== PSMB1 – Proteasome subunit beta, Macaca mulatta ==

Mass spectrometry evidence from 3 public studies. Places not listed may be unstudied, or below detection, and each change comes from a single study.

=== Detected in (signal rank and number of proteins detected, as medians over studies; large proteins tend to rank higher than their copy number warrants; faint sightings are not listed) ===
pituitary gland	#650 of 7200 (1 study)
frontal pole	#720 of 6000 (1 study)
seminal plasma	#380 of 1600 (1 study)
entorhinal cortex	#650 of 1300 (1 study)
primary visual cortex	#800 of 1200 (1 study)